Escherichia coli Ribonucleoside-diphosphate reductase 2 subunit beta (nrdF) [P37146]

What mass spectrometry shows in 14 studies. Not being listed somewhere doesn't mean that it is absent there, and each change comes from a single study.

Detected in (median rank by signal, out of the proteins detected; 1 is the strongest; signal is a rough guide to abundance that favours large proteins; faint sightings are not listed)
cultured cells	#1100 of 1900 (8 studies, middle half 820 to 1200)
biofilm	#1600 of 2500 (1 study)
SNU-C5 cells (Homo sapiens with Escherichia coli)	#4400 of 9100 (1 study)

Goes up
fur deletion vs wild type, anaerobic growth [uropathogenic Escherichia coli CFT073 cells grown in MOPS glucose minimal medium]: 18× (n=3)
fur ryhB double deletion vs wild type, anaerobic growth [uropathogenic Escherichia coli CFT073 cells grown in MOPS glucose minimal medium]: 20× (n=3)
fur ryhB double deletion vs wild type, aerobic growth [uropathogenic Escherichia coli CFT073 cells grown in MOPS glucose minimal medium]: 15× (n=3)
fur deletion vs wild type, anaerobic growth [Escherichia coli K-12 MG1655 cells grown in MOPS glucose minimal medium]: 15× (n=3); this study has 4 more such comparisons
early stationary phase vs exponential phase [Escherichia coli K-12 DH5α cells grown in M9LB medium]: 1.5× (n=3)
5x rnpA49 amplification vs rnpA49 parent, both at 40 C [Escherichia coli K-12 MG1655 cultures]: 1.5× (n=2)
2,2'-dipyridyl (iron chelation) vs no chelator, in tusA deletion [Escherichia coli BW25113 cells grown anaerobically in LB with nitrate]: quantified only in ΔtusA + dipyridyl (n=3)
EPEC-0 infection (2 h) vs uninfected [human SNU-C5 colorectal cancer cells]: 13× (n=2)
EPEC-1 infection (2 h) vs uninfected [human SNU-C5 colorectal cancer cells]: 61× (n=2)
EPEC-2 infection (2 h) vs uninfected [human SNU-C5 colorectal cancer cells]: 51× (n=2)
EPEC-1 TirAA infection (2 h) vs uninfected [human SNU-C5 colorectal cancer cells]: 77× (n=2)

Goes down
TMN vs water control [biofilms of Escherichia coli strain Ec223]: 2.7× (n=4)
TMN vs water control [biofilms of Escherichia coli strain Ec775]: 2.7× (n=4)
editing-deficient IleRS vs wild-type IleRS, both with clpB deletion and valine added [Escherichia coli K-12 cells]: 1.8× (n=4)
editing-deficient IleRS vs wild-type IleRS, both with clpB deletion and norvaline added [Escherichia coli K-12 cells]: 1.8× (n=4)
norvaline added vs no addition, editing-deficient IleRS with clpB deletion [Escherichia coli K-12 cells]: 1.8× (n=4)
norvaline added vs no addition, editing-deficient IleRS [Escherichia coli K-12 cells]: 2.6× (n=4)
exponential phase vs lag phase [Escherichia coli K-12 DH5α cells grown in M9LB medium]: 1.7× (n=3)
glucose plus casamino acids vs glucose only, wild type [Escherichia coli BW25113 cells grown in M9 minimal medium]: quantified only in WT glucose (n=3)
glucose plus casamino acids vs glucose only, argR deletion [Escherichia coli BW25113 cells grown in M9 minimal medium]: quantified only in argR glucose (n=3)
glucose plus casamino acids vs glucose only, strain LY177 [Escherichia coli cells grown in M9 minimal medium]: 3.1× (n=3)
Resc4 expression vs natural metC expression [soluble fraction of E. coli delta metC cells grown in minimal medium to stationary phase]: 2.1× (n=3)